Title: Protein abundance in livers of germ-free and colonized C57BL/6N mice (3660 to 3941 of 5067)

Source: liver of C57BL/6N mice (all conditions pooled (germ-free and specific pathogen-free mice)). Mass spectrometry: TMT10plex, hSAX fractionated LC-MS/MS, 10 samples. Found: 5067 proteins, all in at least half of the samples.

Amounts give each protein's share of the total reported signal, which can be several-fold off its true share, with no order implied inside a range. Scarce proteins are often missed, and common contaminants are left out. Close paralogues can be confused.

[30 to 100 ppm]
Gene	Protein
Acot2	Acyl-coenzyme A thioesterase 2, mitochondrial
Acot8	Acyl-coenzyme A thioesterase 8
Aifm2	Ferroptosis suppressor protein 1
Ankmy2	Ankyrin repeat and MYND domain-containing protein 2
Bri3bp	BRI3-binding protein
Carnmt1	Carnosine N-methyltransferase
Cd300lg	CMRF35-like molecule 9
Cdk18	Cyclin-dependent kinase 18
Cpsf1	Cleavage and polyadenylation specificity factor subunit 1
Cpsf2	Cleavage and polyadenylation specificity factor subunit 2
Cwf19l1	CWF19-like protein 1
Ighg2a	Ig gamma-2A chain C region secreted form
Ipo11	Importin-11
Mapt	Microtubule-associated protein tau
Mob2	MOB kinase activator 2
Nfkb1	Nuclear factor NF-kappa-B p105 subunit
Paqr9	Membrane progesterone receptor epsilon
Ppm1f	Protein phosphatase 1F
Rabl6	Rab-like protein 6
Rnf214	RING finger protein 214
Sigirr	Single Ig IL-1-related receptor
Snrpd1	Small nuclear ribonucleoprotein Sm D1
Stx12	Syntaxin-12
Sun2	SUN domain-containing protein 2
Supt6h	Transcription elongation factor SPT6
Tax1bp1	Tax1-binding protein 1 homolog
Vps53	Vacuolar protein sorting-associated protein 53 homolog

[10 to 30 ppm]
Gene name	Protein
Aasdhppt	L-aminoadipate-semialdehyde dehydrogenase-phosphopantetheinyl transferase
Abcb1a	ATP-dependent translocase ABCB1
Abcg2	Broad substrate specificity ATP-binding cassette transporter ABCG2
Abcg5	ATP-binding cassette sub-family G member 5
Abhd12	Lysophosphatidylserine lipase ABHD12
Acad12	Acyl-Coenzyme A dehydrogenase family, member 12
Adcy9	Adenylate cyclase type 9
Ak1	Adenylate kinase isoenzyme 1
Akt1	RAC-alpha serine/threonine-protein kinase
Ankle2	Ankyrin repeat and LEM domain-containing protein 2
Ankzf1	tRNA endonuclease ANKZF1
Ap1s1	AP-1 complex subunit sigma-1A
Ap2s1	AP-2 complex subunit sigma
Aqr	RNA helicase aquarius
Arhgap1	Rho GTPase-activating protein 1
Arid1b	AT-rich interactive domain-containing protein 1B
Arl1	ADP-ribosylation factor-like protein 1
Armc8	Armadillo repeat-containing protein 8
Aspn	Asporin
Atp9a	Probable phospholipid-transporting ATPase IIA
Bax	Apoptosis regulator BAX
Bcar3	Breast cancer anti-estrogen resistance protein 3 homolog
Bloc1s2	Biogenesis of lysosome-related organelles complex 1 subunit 2
C2cd2l	Phospholipid transfer protein C2CD2L
Camsap2	Calmodulin-regulated spectrin-associated protein 2
Cc2d1a	Coiled-coil and C2 domain-containing protein 1A
Ccdc134	Coiled-coil domain-containing protein 134
Ccdc25	Coiled-coil domain-containing protein 25
Cdc123	Translation initiation factor eIF2 assembly protein
Cggbp1	CGG triplet repeat-binding protein 1
Chn2	Beta-chimaerin
Chtop	Chromatin target of PRMT1 protein
Ciao1	Probable cytosolic iron-sulfur protein assembly protein CIAO1
Ckmt2	Creatine kinase S-type, mitochondrial
Cldn3	Claudin-3
Cmc1	COX assembly mitochondrial protein homolog
Cnot4	CCR4-NOT transcription complex subunit 4
Coa3	Cytochrome c oxidase assembly factor 3 homolog, mitochondrial
Cog6	Conserved oligomeric Golgi complex subunit 6
Commd1	COMM domain-containing protein 1
Commd8	COMM domain-containing protein 8
Comtd1	Catechol O-methyltransferase domain-containing protein 1
Crp	C-reactive protein
Ctif	CBP80/20-dependent translation initiation factor
Ctps1	CTP synthase 1
Cwc27	Spliceosome-associated protein CWC27 homolog
Cybb	NADPH oxidase 2
Cybc1	Cytochrome b-245 chaperone 1
Cyrib	CYFIP-related Rac1 interactor B
Ddx47	Probable ATP-dependent RNA helicase DDX47
Dennd10	DENN domain-containing protein 10
Dgat1	Diacylglycerol O-acyltransferase 1
Diablo	Diablo IAP-binding mitochondrial protein
Dip2c	Dip2c protein
Dnph1	5-hydroxymethyl-dUMP N-hydrolase
Dock1	Dedicator of cytokinesis protein 1
Dop1b	Protein DOP1B
Dut	Deoxyuridine 5'-triphosphate nucleotidohydrolase
Dynlrb1	Dynein light chain roadblock-type 1
Efnb1	Ephrin-B1
Epb4.1	Protein 4.1
Epm2aip1	EPM2A-interacting protein 1
Exoc1	Exocyst complex component 1
Exosc2	Exosome complex component RRP4
Exosc3	Exosome complex component RRP40
Fabp7	Fatty acid-binding protein, brain
Fam210a	Protein FAM210A
Fas	Tumor necrosis factor receptor superfamily member 6
Fbln1	Fibulin-1
Fbxl20	F-box/LRR-repeat protein 20
Fbxo4	F-box only protein 4
Fcsk	L-fucose kinase
Fdx2	Ferredoxin-2, mitochondrial
Fkbp11	Peptidyl-prolyl cis-trans isomerase FKBP11
Fmr1	Fragile X messenger ribonucleoprotein 1
Fnbp1l	Formin-binding protein 1-like
Ftsj3	pre-rRNA 2'-O-ribose RNA methyltransferase FTSJ3
Fxr2	RNA-binding protein FXR2
Gdap2	Ganglioside-induced differentiation-associated protein 2
Gemin5	Gem-associated protein 5
Ghdc	GH3 domain-containing protein
Gltpd2	Glycolipid transfer protein domain-containing protein 2
Gm12250	Interferon-gamma-inducible GTPase 10
Gnpat	Dihydroxyacetone phosphate acyltransferase
Gosr1	Golgi SNAP receptor complex member 1
Grsf1	G-rich sequence factor 1
Gtf2a1	Transcription initiation factor IIA subunit 1
Gtf2f1	General transcription factor IIF subunit 1
Guk1	Guanylate kinase
Hax1	HCLS1-associated protein X-1
Hopx	Homeodomain-only protein
Hspa14	Heat shock 70 kDa protein 14
Ikbkg	NF-kappa-B essential modulator
Ilvbl	2-hydroxyacyl-CoA lyase 2
Ints7	Integrator complex subunit 7
Ipo9	Importin-9
Irgq	Immunity-related GTPase family Q protein
Itch	E3 ubiquitin-protein ligase Itchy
Itga9	Integrin alpha-9
Kank3	KN motif and ankyrin repeat domain-containing protein 3
Kgd4	Alpha-ketoglutarate dehydrogenase component 4
Lamtor1	Ragulator complex protein LAMTOR1
Las1l	Ribosomal biogenesis protein LAS1L
Lingo1	Leucine-rich repeat and immunoglobulin-like domain-containing nogo receptor-interacting protein 1
Lipc	Hepatic triacylglycerol lipase
Llgl2	LLGL scribble cell polarity complex component 2
Llph	Protein LLP homolog
Lsm8	U6 snRNA-associated Sm-like protein LSm8
Map1s	Microtubule-associated protein 1S
Map2k6	Dual specificity mitogen-activated protein kinase kinase 6
Map3k4	Mitogen-activated protein kinase kinase kinase 4
Map7	Ensconsin
Masp1	Mannan-binding lectin serine protease 1
Mboat7	Membrane-bound acylglycerophosphatidylinositol O-acyltransferase MBOAT7
Met	Hepatocyte growth factor receptor
Mgat1	Alpha-1,3-mannosyl-glycoprotein 2-beta-N-acetylglucosaminyltransferase
Mier1	Mesoderm induction early response protein 1
Miga2	Mitoguardin 2
Minpp1	Multiple inositol polyphosphate phosphatase 1
Mlx	Max-like protein X
Mmgt1	ER membrane protein complex subunit 5
Mrpl14	Large ribosomal subunit protein uL14m
Mrpl42	Large ribosomal subunit protein mL42
Mrps16	Small ribosomal subunit protein bS16m
Msh2	DNA mismatch repair protein Msh2
mt-Nd2	NADH-ubiquinone oxidoreductase chain 2
Mtmr10	Myotubularin-related protein 10
Mul1	Mitochondrial ubiquitin ligase activator of NFKB 1
Mxra7	Matrix-remodeling-associated protein 7
Myd88	Myeloid differentiation primary response protein MyD88
Ncbp2	Nuclear cap-binding protein subunit 2
Ncoa4	Nuclear receptor coactivator 4
Ncoa5	Nuclear receptor coactivator 5
Ndufaf6	NADH dehydrogenase (ubiquinone) complex I, assembly factor 6
Nedd4l	E3 ubiquitin-protein ligase NEDD4-like
Nelfb	Negative elongation factor B
Nhsl3	NHS-like protein 3
Nmnat3	Nicotinamide/nicotinic acid mononucleotide adenylyltransferase 3
Npl	N-acetylneuraminate lyase
Nsd3	Histone-lysine N-methyltransferase NSD3
Nudcd3	NudC domain-containing protein 3
Oma1	Metalloendopeptidase OMA1, mitochondrial
Onecut3/Onecut1/Onecut2	One cut domain family member 3
Otud4	OTU domain-containing protein 4
Pabpn1	Polyadenylate-binding protein 2
Paip1	Polyadenylate-binding protein-interacting protein 1
Pank4	4'-phosphopantetheine phosphatase
Pars2	Probable proline--tRNA ligase, mitochondrial
Pde3b	cGMP-inhibited 3',5'-cyclic phosphodiesterase 3B
Pde4dip	Myomegalin
Pdzd8	PDZ domain-containing protein 8
Pes1	Pescadillo homolog
Pf4	Platelet factor 4
Pfdn4	Protein Pfdn4
Pid1	PTB-containing, cubilin and LRP1-interacting protein
Pigk	GPI-anchor transamidase
Pin4	Peptidyl-prolyl cis-trans isomerase NIMA-interacting 4
Pip4p1	Type 1 phosphatidylinositol 4,5-bisphosphate 4-phosphatase
Pla2g15	Lysosomal phospholipase A and acyltransferase
Plcb1	1-phosphatidylinositol 4,5-bisphosphate phosphodiesterase beta-1
Plekha7	Pleckstrin homology domain-containing family A member 7
Pnkd	Probable thioesterase PNKD
Ppie	Peptidyl-prolyl cis-trans isomerase E
Ppp1r3b	Protein phosphatase 1 regulatory subunit 3B
Prp4k	Serine/threonine-protein kinase PRP4 homolog
Prune1	Exopolyphosphatase PRUNE1
Psph	Phosphoserine phosphatase
Ptpmt1	Phosphatidylglycerophosphatase and protein-tyrosine phosphatase 1
Ptpn12	Tyrosine-protein phosphatase non-receptor type 12
Pum3	Pumilio homolog 3
Pxmp4	Peroxisomal membrane protein 4
Qrich1	Transcriptional regulator QRICH1
Rab24	Ras-related protein Rab-24
Ranbp10	Ran-binding protein 10
Rassf8	Ras association domain-containing protein 8
Rbbp5	Retinoblastoma-binding protein 5
Rbm27	RNA-binding protein 27
Rbpms2	RNA-binding protein with multiple splicing 2
Rcn3	Reticulocalbin-3
Reep3	Receptor expression-enhancing protein 3
Rpl22l1	Ribosomal protein eL22-like 1
Rragc	Ras-related GTP-binding protein C
Rrm1	Ribonucleoside-diphosphate reductase large subunit
Rtn3	Reticulon-3
Saraf	Store-operated calcium entry-associated regulatory factor
Scaf11	SR-related CTD-associated factor 11
Sccpdh	Saccharopine dehydrogenase-like oxidoreductase
Sdr42e1	Short-chain dehydrogenase/reductase family 42E member 1
Selenow	Selenoprotein W
Septin10	Septin-10
Sh3bp2	SH3 domain-binding protein 2
Slc16a7	Monocarboxylate transporter 2
Slc20a2	Sodium-dependent phosphate transporter 2
Slc30a1	Proton-coupled zinc antiporter SLC30A1
Slc39a14	Metal cation symporter ZIP14
Snrpd3	Small nuclear ribonucleoprotein Sm D3
Snrpf	Small nuclear ribonucleoprotein F
Snta1	Alpha-1-syntrophin
Spag7	Sperm-associated antigen 7
Specc1	Cytospin-B
Sphk2	Sphingosine kinase 2
Spryd4	SPRY domain-containing protein 4
Sptlc2	Serine palmitoyltransferase 2
St3gal1	CMP-N-acetylneuraminate-beta-galactosamide-alpha-2,3-sialyltransferase 1
Stim2	Stromal interaction molecule 2
Strbp	Spermatid perinuclear RNA-binding protein
Stxbp1	Syntaxin-binding protein 1
Sugp1	SURP and G-patch domain-containing protein 1
Surf6	Surfeit locus protein 6
Syne2	Nesprin-2
Syt1/Syt2	Synaptotagmin-1
Syvn1	E3 ubiquitin-protein ligase synoviolin
Szrd1	SUZ RNA-binding domain-containing
Tex10	Testis-expressed protein 10
Thumpd3	tRNA (guanine(6)-N(2))-methyltransferase THUMP3
Timm10b	Mitochondrial import inner membrane translocase subunit Tim10 B
Tmco1	Calcium load-activated calcium channel
Tmem106b	Transmembrane protein 106B
Tmem109	Voltage-gated monoatomic cation channel TMEM109
Tppp	Tubulin polymerization-promoting protein
Trabd	TraB domain-containing protein
Trappc2l	Trafficking protein particle complex subunit 2-like protein
Trappc5	Trafficking protein particle complex subunit 5
Trim2	Tripartite motif-containing protein 2
Tsr1	Pre-rRNA-processing protein TSR1 homolog
Ttc1	Tetratricopeptide repeat protein 1
Ttc39b	Tetratricopeptide repeat protein 39B
Txndc15	Thioredoxin domain-containing protein 15
Txndc17	Thioredoxin domain-containing protein 17
Txndc9	Thioredoxin domain-containing protein 9
Ubac2	Ubiquitin-associated domain-containing protein 2
Ubap2	Ubiquitin-associated protein 2
Ube2l6	Ubiquitin/ISG15-conjugating enzyme E2 L6
Ubqln2	Ubiquilin-2
Ubr5	E3 ubiquitin-protein ligase UBR5
Ubxn7	UBX domain-containing protein 7
Ugt1a6b	MCG14318, isoform CRA_e
Upf3b	Upf3b protein
Uqcc3	Ubiquinol-cytochrome-c reductase complex assembly factor 3
Uqcc5	Ubiquinol-cytochrome c reductase complex assembly factor 5
Uros	Uroporphyrinogen-III synthase
Vasp	Vasodilator-stimulated phosphoprotein
Vkorc1	Vitamin K epoxide reductase complex subunit 1
Vnn3	Vascular non-inflammatory molecule 3
Vps54	Vacuolar protein sorting-associated protein 54
Vta1	Vacuolar protein sorting-associated protein VTA1 homolog
Wdr33	pre-mRNA 3' end processing protein WDR33
Wdr45	WD repeat domain phosphoinositide-interacting protein 4
Wdr73	Integrator complex assembly factor WDR73
Xiap	E3 ubiquitin-protein ligase XIAP
Zfyve21	Zinc finger FYVE domain-containing protein 21
Znf22	Zinc finger protein 22
Znf622	Cytoplasmic 60S subunit biogenesis factor ZNF622
Znf830	Zinc finger protein 830
Zw10	Centromere/kinetochore protein zw10 homolog